Proteins released into PBS from a 3D-printed alginate/cellulose bioink loaded with human platelet-rich fibrin

Injectable platelet-rich fibrin from healthy donors was mixed into an alginate/methylcellulose hydrogel and printed by extrusion bioprinting. The printed constructs were kept in PBS for 24 hours at 4 °C, and the proteins that passed into the buffer were analysed. The aim was to see which proteins an implanted construct could release into its surroundings.

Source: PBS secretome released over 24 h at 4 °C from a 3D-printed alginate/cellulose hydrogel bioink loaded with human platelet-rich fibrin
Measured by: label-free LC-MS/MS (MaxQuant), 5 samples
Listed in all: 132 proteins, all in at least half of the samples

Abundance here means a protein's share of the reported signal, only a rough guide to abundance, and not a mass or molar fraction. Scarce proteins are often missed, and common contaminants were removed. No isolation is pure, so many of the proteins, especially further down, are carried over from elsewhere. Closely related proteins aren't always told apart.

Albumin (ALB): 700000 ppm, known location: secreted; Serotransferrin (TF): 54000 ppm, known location: secreted; Alpha-2-macroglobulin (A2M): 41000 ppm, known location: secreted; Apolipoprotein A-I (APOA1): 31000 ppm, known location: secreted; Haptoglobin (HP): 20000 ppm, known location: secreted; Immunoglobulin heavy constant alpha 1 (IGHA1): 16000 ppm, known location: secreted and cell membrane; Apolipoprotein A-II (APOA2): 14000 ppm, known location: secreted; Immunoglobulin gamma-1 heavy chain (IGHG1): 13000 ppm, known location: secreted and cell membrane; Complement C3 (C3): 12000 ppm, known location: secreted and cell surface; Immunoglobulin kappa constant (IGKC): 9100 ppm, known location: secreted and cell membrane; Immunoglobulin lambda constant 3 (IGLC3): 6600 ppm, known location: secreted and cell membrane; Hemopexin (HPX): 6500 ppm, known location: secreted; Hemoglobin subunit beta (HBB): 5900 ppm.
Immunoglobulin heavy constant mu (IGHM): 5400 ppm, known location: secreted and cell membrane; Hemoglobin subunit alpha (HBA1): 4800 ppm; Vitamin D-binding protein (GC): 4200 ppm, known location: secreted; Actin, cytoplasmic 1 (ACTB): 3400 ppm, known location: cytoplasm and cytoskeleton; Immunoglobulin heavy constant gamma 3 (IGHG3): 2800 ppm, known location: secreted and cell membrane; Beta-2-glycoprotein 1 (APOH): 2600 ppm, known location: secreted; Apolipoprotein A-IV (APOA4): 2500 ppm, known location: secreted; Immunoglobulin heavy constant gamma 2 (IGHG2): 2400 ppm, known location: secreted and cell membrane; Inter-alpha-trypsin inhibitor heavy chain H2 (ITIH2): 2400 ppm, known location: secreted; Apolipoprotein C-III (APOC3): 2400 ppm, known location: secreted; Alpha-2-HS-glycoprotein (AHSG): 2400 ppm, known location: secreted; Ceruloplasmin (CP): 2400 ppm, known location: secreted; Serum paraoxonase/arylesterase 1 (PON1): 2100 ppm, known location: secreted and extracellular space.
Complement C4-B (C4B): 2100 ppm, known location: secreted and synapse; Alpha-1-antitrypsin (SERPINA1): 1900 ppm, known location: secreted and endoplasmic reticulum; Complement factor B (CFB): 1800 ppm, known location: secreted and cell surface; Alpha-1B-glycoprotein (A1BG): 1700 ppm, known location: secreted; Complement factor H (CFH): 1600 ppm, known location: secreted; Kininogen-1 (KNG1): 1500 ppm, known location: secreted and extracellular space; Transthyretin (TTR): 1300 ppm, known location: secreted and cytoplasm; Clusterin (CLU): 1300 ppm, known location: secreted and cytoplasm; Alpha-1-acid glycoprotein 1 (ORM1): 1200 ppm, known location: secreted; Inter-alpha-trypsin inhibitor heavy chain H1 (ITIH1): 1100 ppm, known location: secreted; Plasminogen (PLG): 1000 ppm, known location: secreted; Apolipoprotein B-100 (APOB): 950 ppm, known location: cytoplasm and secreted; Alpha-1-antichymotrypsin (SERPINA3): 930 ppm, known location: secreted.
Protein AMBP (AMBP): 920 ppm, known location: secreted and endoplasmic reticulum; Apolipoprotein D (APOD): 750 ppm, known location: secreted; Prothrombin (F2): 720 ppm, known location: secreted and extracellular space; Gelsolin (GSN): 700 ppm, known location: cytoplasm and cytoskeleton; Inter-alpha-trypsin inhibitor heavy chain H4 (ITIH4): 490 ppm, known location: secreted; Talin-1 (TLN1): 450 ppm, known location: cell projection and ruffle membrane; Carboxypeptidase N subunit 2 (CPN2): 420 ppm, known location: secreted; Integrin alpha-IIb (ITGA2B): 330 ppm, known location: membrane; Antithrombin-III (SERPINC1): 320 ppm, known location: secreted and extracellular space; Vitronectin (VTN): 300 ppm, known location: secreted and extracellular space; Fibrinogen alpha chain (FGA): 280 ppm, known location: secreted; Apolipoprotein E (APOE): 270 ppm, known location: secreted and extracellular space; CD5 antigen-like (CD5L): 270 ppm, known location: secreted and cytoplasm.
Immunoglobulin alpha-2 heavy chain (IGHA2): 260 ppm, known location: secreted and cell membrane; Angiotensinogen (AGT): 250 ppm, known location: secreted; C4b-binding protein alpha chain (C4BPA): 240 ppm, known location: secreted; Afamin (AFM): 230 ppm, known location: secreted; Complement C1s subcomponent (C1S): 230 ppm, known location: secreted and cell surface; Retinol-binding protein 4 (RBP4): 230 ppm, known location: secreted; N-acetylmuramoyl-L-alanine amidase (PGLYRP2): 210 ppm, known location: secreted and membrane; Pigment epithelium-derived factor (SERPINF1): 200 ppm, known location: secreted and melanosome; Serum amyloid A-4 protein (SAA4): 190 ppm, known location: secreted; Tropomyosin alpha-4 chain (TPM4): 190 ppm, known location: cytoplasm and cytoskeleton; Filamin-A (FLNA): 190 ppm, known location: cytoplasm and cell cortex; Alpha-1-acid glycoprotein 2 (ORM2): 190 ppm, known location: secreted; Immunoglobulin J chain (JCHAIN): 180 ppm, known location: secreted.
Plasma kallikrein (KLKB1): 170 ppm, known location: secreted; Immunoglobulin kappa variable 3-20 (IGKV3-20/IGKV3D-20): 150 ppm, known location: secreted and cell membrane; Immunoglobulin heavy constant gamma 4 (IGHG4): 140 ppm, known location: secreted and cell membrane; Fibronectin (FN1): 140 ppm, known location: secreted and extracellular space; Plasma protease C1 inhibitor (SERPING1): 140 ppm, known location: secreted; Complement C1r subcomponent (C1R): 130 ppm, known location: secreted and cell surface; 14-3-3 protein zeta/delta (YWHAZ): 130 ppm, known location: cytoplasm and melanosome; Profilin-1 (PFN1): 120 ppm, known location: cytoplasm and cytoskeleton; Complement C5 (C5): 120 ppm, known location: secreted and target cell membrane; Complement factor I (CFI): 110 ppm, known location: secreted and extracellular space; Apolipoprotein(a) (LPA): 110 ppm; Platelet basic protein (PPBP): 110 ppm, known location: secreted; Histidine-rich glycoprotein (HRG): 100 ppm, known location: secreted.
Vinculin (VCL): 94 ppm, known location: cell membrane and cell junction; Apolipoprotein C-II (APOC2): 89 ppm, known location: secreted; Alpha-2-antiplasmin (SERPINF2): 85 ppm, known location: secreted; Immunoglobulin lambda-1 light chain (IGLC1/IGLL5): 84 ppm, known location: secreted and cell membrane; Fibulin-1 (FBLN1): 80 ppm, known location: secreted and extracellular space; Insulin-like growth factor-binding protein complex acid labile subunit (IGFALS): 77 ppm, known location: secreted and extracellular space; Integrin beta-3 (ITGB3): 73 ppm, known location: cell membrane and cell projection; Vitamin K-dependent protein S (PROS1): 71 ppm, known location: secreted; Alpha-actinin-1 (ACTN1): 71 ppm, known location: cytoplasm and cytoskeleton; Complement factor H-related protein 1 (CFHR1/CFHR2): 69 ppm, known location: secreted; Complement component C9 (C9): 67 ppm, known location: secreted and target cell membrane; Corticosteroid-binding globulin (SERPINA6): 61 ppm, known location: secreted; Complement component C8 alpha chain (C8A): 60 ppm, known location: secreted and target cell membrane.
Serum amyloid P-component (APCS): 58 ppm, known location: secreted; Complement C4-A (C4A): 57 ppm, known location: secreted and synapse; Coagulation factor XII (F12): 54 ppm, known location: secreted; Lumican (LUM): 52 ppm, known location: secreted and extracellular space; Complement component C8 gamma chain (C8G): 51 ppm, known location: secreted and target cell membrane; Complement component C6 (C6): 50 ppm, known location: secreted and target cell membrane; Thrombospondin-1 (THBS1): 47 ppm, known location: secreted and cell surface; Myosin light polypeptide 6 (MYL6): 41 ppm; Cofilin-1 (CFL1): 37 ppm, known location: nucleus and cytoplasm; Cylicin-1 (CYLC1): 35 ppm, known location: cytoplasm and cytoskeleton; Fermitin family homolog 3 (FERMT3): 34 ppm, known location: cell projection and podosome; Leucine-rich alpha-2-glycoprotein (LRG1): 34 ppm, known location: secreted; Immunoglobulin delta heavy chain (IGHD): 31 ppm, known location: secreted and cell membrane.
Haptoglobin-related protein (HPR): 30 ppm, known location: secreted; Heat shock cognate 71 kDa protein (HSPA8): 30 ppm, known location: cytoplasm and melanosome; Glyceraldehyde-3-phosphate dehydrogenase (GAPDH): 29 ppm, known location: cytoplasm and cytosol; Myosin-9 (MYH9): 26 ppm, known location: cytoplasm and cytoskeleton; Tetranectin (CLEC3B): 24 ppm, known location: secreted; Complement C2 (C2): 24 ppm, known location: secreted and cell surface; Ras-related protein Rap-1b-like protein (RAP1BL/RAP1B/RAP1A): 23 ppm, known location: cell membrane and cytoplasm; Coagulation factor XIII A chain (F13A1): 18 ppm, known location: cytoplasm and secreted; Chloride intracellular channel protein 1 (CLIC1): 16 ppm, known location: nucleus and cytoplasm; Adenylyl cyclase-associated protein 1 (CAP1): 15 ppm, known location: cell membrane; Kallistatin (SERPINA4): 15 ppm, known location: secreted; Beta-2-microglobulin (B2M): 14 ppm, known location: secreted and cell surface; Complement component C7 (C7): 14 ppm, known location: secreted and target cell membrane.
Actin, alpha skeletal muscle (ACTA1/ACTC1/ACTG2/…): 13 ppm, known location: cytoplasm and cytoskeleton; Coagulation factor XIII B chain (F13B): 12 ppm, known location: secreted; Myosin regulatory light chain 12A (MYL12A/MYL12B): 12 ppm; Pyruvate kinase PKM (PKM): 12 ppm, known location: cytoplasm and nucleus; Thymosin beta-4 (TMSB4X): 11 ppm, known location: cytoplasm and cytoskeleton; Alpha-enolase (ENO1): 10 ppm, known location: cytoplasm and cell membrane; Coronin-1C (CORO1C): 8.3 ppm, known location: cell membrane and cell projection; Platelet factor 4 (PF4): 7.4 ppm, known location: secreted; Peroxiredoxin-6 (PRDX6): 6 ppm, known location: cytoplasm and lysosome; L-lactate dehydrogenase A chain (LDHA/LDHAL6A/LDHC): 5.4 ppm, known location: cytoplasm; 14-3-3 protein eta (YWHAH): 3.9 ppm; Glutathione S-transferase P (GSTP1): 3.7 ppm, known location: cytoplasm and mitochondrion; Fructose-bisphosphate aldolase A (ALDOA): 3.5 ppm, known location: cytoplasm and myofibril.
Integrin beta-1 (ITGB1): 3.2 ppm, known location: cell membrane and cell projection; Tropomyosin alpha-3 chain (TPM3/TPM1): 2.9 ppm, known location: cytoplasm and cytoskeleton.

The released proteins are mostly plasma proteins: albumin, transferrin, alpha-2-macroglobulin, apolipoproteins, haptoglobin, immunoglobulins and complement components. Platelet adhesion and cytoskeletal proteins such as talin-1, integrin alpha-IIb and thrombospondin-1 appear only at low levels. Because the incubation was cold and in buffer, this likely reflects mainly passive diffusion out of the gel rather than active secretion by platelets. Values are each protein's share of total measured protein intensity, not absolute amounts. The platelet-rich fibrin came from three donors, so the five replicates are not five independent individuals.